Title: Pseudomonas putida PP_1842, Glutamine amidotransferase, class I

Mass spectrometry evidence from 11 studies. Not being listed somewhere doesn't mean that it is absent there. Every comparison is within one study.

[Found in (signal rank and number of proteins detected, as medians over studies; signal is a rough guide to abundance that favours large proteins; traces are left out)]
- cultured cells [#1000 of 2100 (11 studies, middle half 870 to 1200)]

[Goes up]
- Pseudomonas putida KT2440 CRISPRi strains engineered for isoprenol production; CRISPRi PP_0368+PP_0751+PP_0812+PP_0815 vs control strain: 1.8-fold (n=3)
- Pseudomonas putida KT2440 CRISPRi strains engineered for isoprenol production; CRISPRi PP_0368+PP_0751+PP_0813 vs control strain: 2.1-fold (n=3)
- Pseudomonas putida KT2440 CRISPRi strains engineered for isoprenol production; CRISPRi PP_0751+PP_0814+PP_4189 vs control strain: 1.8-fold (n=3)
- Pseudomonas putida KT2440 CRISPRi strains engineered for isoprenol production; CRISPRi PP_0751+PP_4192 vs control strain: 1.9-fold (n=3); this study has 2 more such comparisons
- Pseudomonas putida KT2440 cells in early exponential growth; 30 mM NaF vs no NaF in PP_3125 deletion: 3.3-fold (n=3)
- Pseudomonas putida KT2440 cells in early exponential growth; 0.2 mM NaF vs no NaF in crcB deletion: 2.6-fold (n=3)

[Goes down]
- engineered Pseudomonas putida KT2440 strain grown in M9 minimal medium; p-coumarate added to D-alanine and L-malate vs D-alanine and L-malate alone: 2-fold (n=3)
- Pseudomonas putida KT2440 wild-type strain cultures; acetate vs glucose as carbon source: 2.4-fold (n=3)